Escherichia coli membrane fraction from an adherent-invasive clinical isolate linked to Crohn's disease [1-190 of 381]

Adherent-invasive E. coli are intestinal strains able to adhere to and survive inside epithelial cells, and they are implicated in Crohn's disease. One such patient isolate was sampled without host contact, or after recovery from Caco-2 intestinal cell adhesion-invasion or invasion assays, with regrowth in LB to log phase in every case. Membrane proteins were enriched by sodium carbonate treatment of a sonicated lysate followed by ultracentrifugation, and all conditions are pooled.

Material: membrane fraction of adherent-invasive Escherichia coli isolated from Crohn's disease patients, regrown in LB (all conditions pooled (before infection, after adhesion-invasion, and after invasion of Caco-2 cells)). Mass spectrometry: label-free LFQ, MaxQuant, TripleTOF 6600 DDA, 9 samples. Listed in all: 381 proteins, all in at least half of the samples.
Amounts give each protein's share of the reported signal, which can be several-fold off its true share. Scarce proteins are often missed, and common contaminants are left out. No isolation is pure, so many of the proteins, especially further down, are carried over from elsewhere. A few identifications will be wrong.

{"Rank": 1, "Gene or accession": "KZO87574.1", "Description": "membrane protein", "Abundance (ppm)": 98000}
{"Rank": 2, "Gene or accession": "KZO80541.1", "Description": "elongation factor Tu, partial", "Abundance (ppm)": 73000}
{"Rank": 3, "Gene or accession": "KZO85693.1", "Description": "protein disaggregation chaperone", "Abundance (ppm)": 35000}
{"Rank": 4, "Gene or accession": "KZO82406.1", "Description": "membrane protein", "Abundance (ppm)": 29000}
{"Rank": 5, "Gene or accession": "KZO82735.1", "Description": "succinate dehydrogenase", "Abundance (ppm)": 20000}
{"Rank": 6, "Gene or accession": "KZO82590.1", "Description": "30S ribosomal protein S3", "Abundance (ppm)": 19000}
{"Rank": 7, "Gene or accession": "KZO82216.1", "Description": "ATP F0F1 synthase subunit alpha", "Abundance (ppm)": 19000}
{"Rank": 8, "Gene or accession": "KZO82217.1", "Description": "ATP synthase F0F1 subunit beta", "Abundance (ppm)": 18000}
{"Rank": 9, "Gene or accession": "KZO87557.1", "Description": "pyruvate formate-lyase", "Abundance (ppm)": 18000}
{"Rank": 10, "Gene or accession": "KZO86540.1", "Description": "elongation factor G", "Abundance (ppm)": 16000}
{"Rank": 11, "Gene or accession": "KZO82737.1", "Description": "2-oxoglutarate dehydrogenase", "Abundance (ppm)": 14000}
{"Rank": 12, "Gene or accession": "KZO85054.1", "Description": "enolase", "Abundance (ppm)": 13000}
{"Rank": 13, "Gene or accession": "KZO86290.1", "Description": "bifunctional aconitate hydratase 2/2-methylisocitrate dehydratase", "Abundance (ppm)": 13000}
{"Rank": 14, "Gene or accession": "KZO87259.1", "Description": "glyceraldehyde-3-phosphate dehydrogenase", "Abundance (ppm)": 12000}
{"Rank": 15, "Gene or accession": "KZO85226.1", "Description": "acetaldehyde dehydrogenase", "Abundance (ppm)": 12000}
{"Rank": 16, "Gene or accession": "KZO82736.1", "Description": "succinate dehydrogenase", "Abundance (ppm)": 12000}
{"Rank": 17, "Gene or accession": "KZO84542.1", "Description": "murein lipoprotein", "Abundance (ppm)": 12000}
{"Rank": 18, "Gene or accession": "KZO87293.1", "Description": "transcriptional regulator", "Abundance (ppm)": 11000}
{"Rank": 19, "Gene or accession": "KZO85664.1", "Description": "peptidoglycan-binding protein", "Abundance (ppm)": 10000}
{"Rank": 20, "Gene or accession": "KZO86804.1", "Description": "NADH:ubiquinone oxidoreductase", "Abundance (ppm)": 10000}
{"Rank": 21, "Gene or accession": "KZO84677.1", "Description": "hypothetical protein TH54_10855", "Abundance (ppm)": 9600}
{"Rank": 22, "Gene or accession": "KZO87552.1", "Description": "30S ribosomal protein S1", "Abundance (ppm)": 8500}
{"Rank": 23, "Gene or accession": "KZO81842.1", "Description": "50S ribosomal protein L10", "Abundance (ppm)": 8000}
{"Rank": 24, "Gene or accession": "KZO83327.1", "Description": "30S ribosomal protein S2", "Abundance (ppm)": 7900}
{"Rank": 25, "Gene or accession": "KZO81843.1", "Description": "50S ribosomal protein L1", "Abundance (ppm)": 7100}
{"Rank": 26, "Gene or accession": "KZO82608.1", "Description": "30S ribosomal protein S4", "Abundance (ppm)": 6800}
{"Rank": 27, "Gene or accession": "KZO83184.1", "Description": "ribose-phosphate pyrophosphokinase", "Abundance (ppm)": 6700}
{"Rank": 28, "Gene or accession": "KZO82739.1", "Description": "succinyl-CoA synthetase subunit beta", "Abundance (ppm)": 6500}
{"Rank": 29, "Gene or accession": "KZO86287.1", "Description": "pyruvate dehydrogenase", "Abundance (ppm)": 6500}
{"Rank": 30, "Gene or accession": "KZO82584.1", "Description": "30S ribosomal protein S10", "Abundance (ppm)": 6200}
{"Rank": 31, "Gene or accession": "KZO87863.1", "Description": "hypothetical protein TH54_00820", "Abundance (ppm)": 6200}
{"Rank": 32, "Gene or accession": "KZO82750.1", "Description": "peptidoglycan-associated outer membrane lipoprotein", "Abundance (ppm)": 5800}
{"Rank": 33, "Gene or accession": "KZO82596.1", "Description": "50S ribosomal protein L5", "Abundance (ppm)": 5800}
{"Rank": 34, "Gene or accession": "KZO84235.1", "Description": "50S ribosomal protein L9", "Abundance (ppm)": 5700}
{"Rank": 35, "Gene or accession": "KZO82675.1", "Description": "ABC transporter ATP-binding protein", "Abundance (ppm)": 5600}
{"Rank": 36, "Gene or accession": "KZO88021.1", "Description": "fructose-bisphosphate aldolase", "Abundance (ppm)": 5400}
{"Rank": 37, "Gene or accession": "KZO82601.1", "Description": "30S ribosomal protein S5", "Abundance (ppm)": 5300}
{"Rank": 38, "Gene or accession": "KZO82599.1", "Description": "50S ribosomal protein L6", "Abundance (ppm)": 5200}
{"Rank": 39, "Gene or accession": "KZO84717.1", "Description": "preprotein translocase subunit YajC", "Abundance (ppm)": 5100}
{"Rank": 40, "Gene or accession": "KZO86271.1", "Description": "cell division protein FtsZ", "Abundance (ppm)": 5100}
{"Rank": 41, "Gene or accession": "KZO83622.1", "Description": "heat shock protein 90", "Abundance (ppm)": 5100}
{"Rank": 42, "Gene or accession": "KZO84521.1", "Description": "phosphoenolpyruvate synthase", "Abundance (ppm)": 5000}
{"Rank": 43, "Gene or accession": "KZO87768.1", "Description": "30S ribosomal protein S9", "Abundance (ppm)": 4900}
{"Rank": 44, "Gene or accession": "KZO82215.1", "Description": "ATP F0F1 synthase subunit B", "Abundance (ppm)": 4900}
{"Rank": 45, "Gene or accession": "KZO84688.1", "Description": "DNA-binding protein", "Abundance (ppm)": 4900}
{"Rank": 46, "Gene or accession": "KZO84564.1", "Description": "membrane protein", "Abundance (ppm)": 4800}
{"Rank": 47, "Gene or accession": "KZO84690.1", "Description": "trigger factor", "Abundance (ppm)": 4700}
{"Rank": 48, "Gene or accession": "KZO82738.1", "Description": "dihydrolipoamide succinyltransferase", "Abundance (ppm)": 4600}
{"Rank": 49, "Gene or accession": "KZO81840.1", "Description": "DNA-directed RNA polymerase subunit beta", "Abundance (ppm)": 4500}
{"Rank": 50, "Gene or accession": "KZO85266.1", "Description": "enoyl-ACP reductase", "Abundance (ppm)": 4500}
{"Rank": 51, "Gene or accession": "KZO82603.1", "Description": "50S ribosomal protein L15", "Abundance (ppm)": 4500}
{"Rank": 52, "Gene or accession": "KZO82609.1", "Description": "DNA-directed RNA polymerase subunit alpha", "Abundance (ppm)": 4400}
{"Rank": 53, "Gene or accession": "KZO87800.1", "Description": "ATP-dependent metalloprotease", "Abundance (ppm)": 4100}
{"Rank": 54, "Gene or accession": "KZO83334.1", "Description": "outer membrane protein assembly protein YaeT", "Abundance (ppm)": 4000}
{"Rank": 55, "Gene or accession": "KZO82316.1", "Description": "cysteine synthase", "Abundance (ppm)": 4000}
{"Rank": 56, "Gene or accession": "KZO84397.1", "Description": "50S ribosomal protein L28", "Abundance (ppm)": 3900}
{"Rank": 57, "Gene or accession": "KZO88022.1", "Description": "mechanosensitive ion channel protein MscS", "Abundance (ppm)": 3800}
{"Rank": 58, "Gene or accession": "KZO81841.1", "Description": "50S ribosomal protein L7/L12", "Abundance (ppm)": 3800}
{"Rank": 59, "Gene or accession": "KZO86288.1", "Description": "pyruvate dehydrogenase", "Abundance (ppm)": 3800}
{"Rank": 60, "Gene or accession": "KZO82594.1", "Description": "50S ribosomal protein L14", "Abundance (ppm)": 3700}
{"Rank": 61, "Gene or accession": "KZO86524.1", "Description": "Crp/Fnr family transcriptional regulator", "Abundance (ppm)": 3700}
{"Rank": 62, "Gene or accession": "KZO86111.1", "Description": "peptidase M15", "Abundance (ppm)": 3600}
{"Rank": 63, "Gene or accession": "KZO86539.1", "Description": "30S ribosomal protein S7", "Abundance (ppm)": 3500}
{"Rank": 64, "Gene or accession": "KZO84079.1", "Description": "lysine--tRNA ligase", "Abundance (ppm)": 3400}
{"Rank": 65, "Gene or accession": "KZO87745.1", "Description": "acetyl-CoA carboxylase", "Abundance (ppm)": 3400}
{"Rank": 66, "Gene or accession": "KZO84670.1", "Description": "multidrug transporter", "Abundance (ppm)": 3400}
{"Rank": 67, "Gene or accession": "KZO82586.1", "Description": "50S ribosomal protein L4", "Abundance (ppm)": 3400}
{"Rank": 68, "Gene or accession": "KZO84056.1", "Description": "fumarate reductase", "Abundance (ppm)": 3400}
{"Rank": 69, "Gene or accession": "KZO86736.1", "Description": "phosphate acetyltransferase", "Abundance (ppm)": 3400}
{"Rank": 70, "Gene or accession": "KZO87806.1", "Description": "translation initiation factor IF-2", "Abundance (ppm)": 3300}
{"Rank": 71, "Gene or accession": "KZO82606.1", "Description": "30S ribosomal protein S13", "Abundance (ppm)": 3300}
{"Rank": 72, "Gene or accession": "KZO84669.1", "Description": "multidrug transporter", "Abundance (ppm)": 3100}
{"Rank": 73, "Gene or accession": "KZO82161.1", "Description": "lipoprotein", "Abundance (ppm)": 3100}
{"Rank": 74, "Gene or accession": "KZO82588.1", "Description": "50S ribosomal protein L2", "Abundance (ppm)": 3100}
{"Rank": 75, "Gene or accession": "KZO83328.1", "Description": "elongation factor Ts", "Abundance (ppm)": 3000}
{"Rank": 76, "Gene or accession": "KZO84254.1", "Description": "adenylosuccinate synthetase", "Abundance (ppm)": 2900}
{"Rank": 77, "Gene or accession": "KZO81832.1", "Description": "DNA-binding protein", "Abundance (ppm)": 2900}
{"Rank": 78, "Gene or accession": "KZO82598.1", "Description": "30S ribosomal protein S8", "Abundance (ppm)": 2800}
{"Rank": 79, "Gene or accession": "KZO84067.1", "Description": "molecular chaperone GroEL", "Abundance (ppm)": 2800}
{"Rank": 80, "Gene or accession": "KZO87752.1", "Description": "rod shape-determining protein MreB", "Abundance (ppm)": 2700}
{"Rank": 81, "Gene or accession": "KZO82220.1", "Description": "glucosamine--fructose-6-phosphate aminotransferase", "Abundance (ppm)": 2600}
{"Rank": 82, "Gene or accession": "KZO83546.1", "Description": "trehalose-6-phosphate synthase", "Abundance (ppm)": 2600}
{"Rank": 83, "Gene or accession": "KZO83321.1", "Description": "serine endoprotease", "Abundance (ppm)": 2600}
{"Rank": 84, "Gene or accession": "KZO87257.1", "Description": "MltA-interacting protein MipA", "Abundance (ppm)": 2500}
{"Rank": 85, "Gene or accession": "KZO86318.1", "Description": "dihydrolipoamide dehydrogenase", "Abundance (ppm)": 2500}
{"Rank": 86, "Gene or accession": "KZO82668.1", "Description": "TorR family transcriptional regulator", "Abundance (ppm)": 2500}
{"Rank": 87, "Gene or accession": "KZO85640.1", "Description": "recombinase A", "Abundance (ppm)": 2500}
{"Rank": 88, "Gene or accession": "KZO85454.1", "Description": "two-component sensor protein", "Abundance (ppm)": 2500}
{"Rank": 89, "Gene or accession": "KZO82742.1", "Description": "cytochrome d terminal oxidase subunit 1", "Abundance (ppm)": 2400}
{"Rank": 90, "Gene or accession": "KZO86101.1", "Description": "UDP-galactose-4-epimerase", "Abundance (ppm)": 2400}
{"Rank": 91, "Gene or accession": "KZO84257.1", "Description": "cell division protein FtsH", "Abundance (ppm)": 2400}
{"Rank": 92, "Gene or accession": "KZO87002.1", "Description": "cysteine desulfurase", "Abundance (ppm)": 2400}
{"Rank": 93, "Gene or accession": "KZO87763.1", "Description": "malate dehydrogenase", "Abundance (ppm)": 2300}
{"Rank": 94, "Gene or accession": "KZO82868.1", "Description": "transcription termination factor Rho", "Abundance (ppm)": 2300}
{"Rank": 95, "Gene or accession": "KZO84055.1", "Description": "fumarate reductase", "Abundance (ppm)": 2300}
{"Rank": 96, "Gene or accession": "KZO82051.1", "Description": "heat-shock protein Hsp20", "Abundance (ppm)": 2300}
{"Rank": 97, "Gene or accession": "KZO86473.1", "Description": "glycogen synthase", "Abundance (ppm)": 2200}
{"Rank": 98, "Gene or accession": "KZO82591.1", "Description": "50S ribosomal protein L16", "Abundance (ppm)": 2200}
{"Rank": 99, "Gene or accession": "KZO84857.1", "Description": "glutaredoxin", "Abundance (ppm)": 2200}
{"Rank": 100, "Gene or accession": "KZO82585.1", "Description": "50S ribosomal protein L3", "Abundance (ppm)": 2200}
{"Rank": 101, "Gene or accession": "KZO84509.1", "Description": "50S ribosomal protein L20", "Abundance (ppm)": 2200}
{"Rank": 102, "Gene or accession": "KZO82399.1", "Description": "multidrug transporter", "Abundance (ppm)": 2200}
{"Rank": 103, "Gene or accession": "KZO83445.1", "Description": "glycyl-tRNA ligase", "Abundance (ppm)": 2100}
{"Rank": 104, "Gene or accession": "KZO82659.1", "Description": "transaldolase", "Abundance (ppm)": 2100}
{"Rank": 105, "Gene or accession": "KZO84256.1", "Description": "cell division protein FtsH", "Abundance (ppm)": 2000}
{"Rank": 106, "Gene or accession": "KZO86270.1", "Description": "cell division protein FtsA", "Abundance (ppm)": 2000}
{"Rank": 107, "Gene or accession": "KZO84693.1", "Description": "hypothetical protein TH54_10955", "Abundance (ppm)": 2000}
{"Rank": 108, "Gene or accession": "KZO87895.1", "Description": "heptose 1-phosphate adenyltransferase", "Abundance (ppm)": 2000}
{"Rank": 109, "Gene or accession": "KZO81844.1", "Description": "50S ribosomal protein L11", "Abundance (ppm)": 1900}
{"Rank": 110, "Gene or accession": "KZO82610.1", "Description": "50S ribosomal protein L17", "Abundance (ppm)": 1900}
{"Rank": 111, "Gene or accession": "KZO82731.1", "Description": "type II citrate synthase", "Abundance (ppm)": 1900}
{"Rank": 112, "Gene or accession": "KZO83168.1", "Description": "cell division inhibitor MinD", "Abundance (ppm)": 1800}
{"Rank": 113, "Gene or accession": "KZO82517.1", "Description": "DNA gyrase subunit B", "Abundance (ppm)": 1800}
{"Rank": 114, "Gene or accession": "KZO84372.1", "Description": "lactate dehydrogenase", "Abundance (ppm)": 1800}
{"Rank": 115, "Gene or accession": "KZO86053.1", "Description": "membrane protein", "Abundance (ppm)": 1800}
{"Rank": 116, "Gene or accession": "KZO86488.1", "Description": "osmolarity response regulator", "Abundance (ppm)": 1800}
{"Rank": 117, "Gene or accession": "KZO82314.1", "Description": "phosphoenolpyruvate-protein phosphotransferase", "Abundance (ppm)": 1800}
{"Rank": 118, "Gene or accession": "KZO84712.1", "Description": "nucleoside-specific channel-forming protein Tsx", "Abundance (ppm)": 1800}
{"Rank": 119, "Gene or accession": "KZO87809.1", "Description": "polynucleotide phosphorylase/polyadenylase", "Abundance (ppm)": 1800}
{"Rank": 120, "Gene or accession": "KZO87767.1", "Description": "50S ribosomal protein L13", "Abundance (ppm)": 1800}
{"Rank": 121, "Gene or accession": "KZO87041.1", "Description": "autonomous glycyl radical cofactor GrcA", "Abundance (ppm)": 1800}
{"Rank": 122, "Gene or accession": "KZO82733.1", "Description": "succinate dehydrogenase", "Abundance (ppm)": 1800}
{"Rank": 123, "Gene or accession": "KZO81874.1", "Description": "aminoacyl-histidine dipeptidase", "Abundance (ppm)": 1800}
{"Rank": 124, "Gene or accession": "KZO87230.1", "Description": "PTS mannose transporter subunit IIAB", "Abundance (ppm)": 1600}
{"Rank": 125, "Gene or accession": "KZO85314.1", "Description": "universal stress protein F", "Abundance (ppm)": 1600}
{"Rank": 126, "Gene or accession": "KZO84694.1", "Description": "cytochrome o ubiquinol oxidase subunit I", "Abundance (ppm)": 1600}
{"Rank": 127, "Gene or accession": "KZO84889.1", "Description": "hypothetical protein TH54_10615", "Abundance (ppm)": 1600}
{"Rank": 128, "Gene or accession": "KZO85642.1", "Description": "alanyl-tRNA synthetase", "Abundance (ppm)": 1600}
{"Rank": 129, "Gene or accession": "KZO83970.1", "Description": "alkyl hydroperoxide reductase", "Abundance (ppm)": 1600}
{"Rank": 130, "Gene or accession": "KZO87794.1", "Description": "50S ribosomal protein L21", "Abundance (ppm)": 1500}
{"Rank": 131, "Gene or accession": "KZO86993.1", "Description": "nucleoside diphosphate kinase", "Abundance (ppm)": 1500}
{"Rank": 132, "Gene or accession": "KZO84689.1", "Description": "Clp protease ClpX", "Abundance (ppm)": 1400}
{"Rank": 133, "Gene or accession": "KZO86055.1", "Description": "DNA starvation/stationary phase protection protein Dps", "Abundance (ppm)": 1400}
{"Rank": 134, "Gene or accession": "KZO84068.1", "Description": "molecular chaperone GroES", "Abundance (ppm)": 1400}
{"Rank": 135, "Gene or accession": "KZO87783.1", "Description": "sugar ABC transporter ATP-binding protein", "Abundance (ppm)": 1400}
{"Rank": 136, "Gene or accession": "KZO82222.1", "Description": "phosphate ABC transporter ATP-binding protein", "Abundance (ppm)": 1300}
{"Rank": 137, "Gene or accession": "KZO84253.1", "Description": "exoribonuclease R", "Abundance (ppm)": 1300}
{"Rank": 138, "Gene or accession": "KZO86722.1", "Description": "NADH:ubiquinone oxidoreductase subunit L", "Abundance (ppm)": 1300}
{"Rank": 139, "Gene or accession": "KZO86443.1", "Description": "hypothetical protein TH54_05080", "Abundance (ppm)": 1300}
{"Rank": 140, "Gene or accession": "KZO87300.1", "Description": "L-cystine transporter tcyP", "Abundance (ppm)": 1300}
{"Rank": 141, "Gene or accession": "KZO81576.1", "Description": "ribonucleotide-diphosphate reductase subunit alpha", "Abundance (ppm)": 1300}
{"Rank": 142, "Gene or accession": "KZO81591.1", "Description": "nitrate reductase", "Abundance (ppm)": 1300}
{"Rank": 143, "Gene or accession": "KZO87885.1", "Description": "RNA polymerase sigma factor RpoD", "Abundance (ppm)": 1300}
{"Rank": 144, "Gene or accession": "KZO83340.1", "Description": "acetyl-CoA carboxylase subunit alpha", "Abundance (ppm)": 1300}
{"Rank": 145, "Gene or accession": "KZO82593.1", "Description": "30S ribosomal protein S17", "Abundance (ppm)": 1300}
{"Rank": 146, "Gene or accession": "KZO85236.1", "Description": "membrane protein", "Abundance (ppm)": 1300}
{"Rank": 147, "Gene or accession": "KZO87478.1", "Description": "transcriptional regulator", "Abundance (ppm)": 1300}
{"Rank": 148, "Gene or accession": "KZO83022.1", "Description": "global regulator", "Abundance (ppm)": 1300}
{"Rank": 149, "Gene or accession": "KZO84071.1", "Description": "aspartate ammonia-lyase", "Abundance (ppm)": 1300}
{"Rank": 150, "Gene or accession": "KZO86735.1", "Description": "acetate kinase", "Abundance (ppm)": 1200}
{"Rank": 151, "Gene or accession": "KZO85485.1", "Description": "GTP-binding protein TypA", "Abundance (ppm)": 1200}
{"Rank": 152, "Gene or accession": "KZO87805.1", "Description": "transcription elongation factor NusA", "Abundance (ppm)": 1200}
{"Rank": 153, "Gene or accession": "KZO86987.1", "Description": "membrane biogenesis protein", "Abundance (ppm)": 1200}
{"Rank": 154, "Gene or accession": "KZO85602.1", "Description": "sulfate adenylyltransferase subunit 1", "Abundance (ppm)": 1200}
{"Rank": 155, "Gene or accession": "KZO87769.1", "Description": "stringent starvation protein A", "Abundance (ppm)": 1200}
{"Rank": 156, "Gene or accession": "KZO82589.1", "Description": "30S ribosomal protein S19", "Abundance (ppm)": 1200}
{"Rank": 157, "Gene or accession": "KZO84383.1", "Description": "ADP-L-glycero-D-manno-heptose-6-epimerase", "Abundance (ppm)": 1200}
{"Rank": 158, "Gene or accession": "KZO85677.1", "Description": "heat shock protein GrpE", "Abundance (ppm)": 1100}
{"Rank": 159, "Gene or accession": "KZO85860.1", "Description": "UTP--glucose-1-phosphate uridylyltransferase", "Abundance (ppm)": 1100}
{"Rank": 160, "Gene or accession": "KZO85276.1", "Description": "phage shock protein", "Abundance (ppm)": 1100}
{"Rank": 161, "Gene or accession": "KZO87537.1", "Description": "asparaginyl-tRNA synthetase", "Abundance (ppm)": 1100}
{"Rank": 162, "Gene or accession": "KZO86977.1", "Description": "uracil phosphoribosyltransferase", "Abundance (ppm)": 1100}
{"Rank": 163, "Gene or accession": "KZO83623.1", "Description": "adenylate kinase", "Abundance (ppm)": 1100}
{"Rank": 164, "Gene or accession": "KZO83517.1", "Description": "lipoprotein", "Abundance (ppm)": 1100}
{"Rank": 165, "Gene or accession": "KZO83449.1", "Description": "hypothetical protein TH54_15190", "Abundance (ppm)": 1100}
{"Rank": 166, "Gene or accession": "KZO87256.1", "Description": "serine/threonine protein kinase", "Abundance (ppm)": 1100}
{"Rank": 167, "Gene or accession": "KZO85681.1", "Description": "50S ribosomal protein L19", "Abundance (ppm)": 1100}
{"Rank": 168, "Gene or accession": "KZO86959.1", "Description": "phosphoribosylaminoimidazole-succinocarboxamide synthase", "Abundance (ppm)": 1100}
{"Rank": 169, "Gene or accession": "KZO82160.1", "Description": "hypothetical protein TH54_19400", "Abundance (ppm)": 1000}
{"Rank": 170, "Gene or accession": "KZO87039.1", "Description": "ATP-dependent RNA helicase SrmB", "Abundance (ppm)": 1000}
{"Rank": 171, "Gene or accession": "KZO87228.1", "Description": "PTS mannose transporter subunit IID", "Abundance (ppm)": 1000}
{"Rank": 172, "Gene or accession": "KZO84707.1", "Description": "transcription antiterminator NusB", "Abundance (ppm)": 1000}
{"Rank": 173, "Gene or accession": "KZO82414.1", "Description": "universal stress global response regulator UspA", "Abundance (ppm)": 1000}
{"Rank": 174, "Gene or accession": "KZO87033.1", "Description": "elongation factor 4", "Abundance (ppm)": 1000}
{"Rank": 175, "Gene or accession": "KZO85690.1", "Description": "membrane biogenesis protein", "Abundance (ppm)": 980}
{"Rank": 176, "Gene or accession": "KZO86102.1", "Description": "galactokinase", "Abundance (ppm)": 970}
{"Rank": 177, "Gene or accession": "KZO85427.1", "Description": "peroxidase", "Abundance (ppm)": 970}
{"Rank": 178, "Gene or accession": "KZO82313.1", "Description": "PTS system glucose-specific transporter subunit IIA", "Abundance (ppm)": 960}
{"Rank": 179, "Gene or accession": "KZO82162.1", "Description": "arginine ABC transporter ATP-binding protein", "Abundance (ppm)": 960}
{"Rank": 180, "Gene or accession": "KZO84716.1", "Description": "preprotein translocase subunit SecD", "Abundance (ppm)": 950}
{"Rank": 181, "Gene or accession": "KZO83100.1", "Description": "NAD(P) transhydrogenase subunit alpha", "Abundance (ppm)": 940}
{"Rank": 182, "Gene or accession": "KZO82607.1", "Description": "30S ribosomal protein S11", "Abundance (ppm)": 940}
{"Rank": 183, "Gene or accession": "KZO86459.1", "Description": "glycerol-3-phosphate ABC transporter substrate-binding protein", "Abundance (ppm)": 940}
{"Rank": 184, "Gene or accession": "KZO85224.1", "Description": "transcriptional regulator", "Abundance (ppm)": 940}
{"Rank": 185, "Gene or accession": "KZO84880.1", "Description": "acyl carrier protein", "Abundance (ppm)": 920}
{"Rank": 186, "Gene or accession": "KZO85646.1", "Description": "S-ribosylhomocysteinase", "Abundance (ppm)": 920}
{"Rank": 187, "Gene or accession": "KZO86446.1", "Description": "zinc ABC transporter ATPase", "Abundance (ppm)": 920}
{"Rank": 188, "Gene or accession": "KZO83451.1", "Description": "membrane protein", "Abundance (ppm)": 910}
{"Rank": 189, "Gene or accession": "KZO82880.1", "Description": "uroporphyrin-III methyltransferase", "Abundance (ppm)": 910}
{"Rank": 190, "Gene or accession": "KZO83655.1", "Description": "peptidylprolyl isomerase", "Abundance (ppm)": 910}

The most abundant entry is a protein annotated only as membrane protein, and other envelope proteins such as murein lipoprotein, peptidoglycan-associated lipoprotein and the peptidoglycan-binding protein are also present. Respiratory complexes such as succinate dehydrogenase, NADH:ubiquinone oxidoreductase and ATP synthase subunits are also prominent. Elongation factors, ribosomal proteins and the ClpB-type disaggregation chaperone are also prominent, reflecting the crude nature of carbonate membrane fractions.